# SAUSA300_2585, Accessory secretory protein Asp3 in Staphylococcus aureus

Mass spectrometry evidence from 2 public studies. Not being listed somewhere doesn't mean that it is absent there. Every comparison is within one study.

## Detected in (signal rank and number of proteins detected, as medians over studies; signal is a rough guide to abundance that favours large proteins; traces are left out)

cultured cells [rank 1100 of 1900 (1 study)]

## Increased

cefazolin (16 µg/mL) vs untreated, in Staphylococcus aureus USA300 JE2 cultures in BHI broth: 10× (n=3)

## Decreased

16 h vs 3 h of growth, in cells of Staphylococcus aureus USA300 LAC grown in TSB: 1.8× (n=4)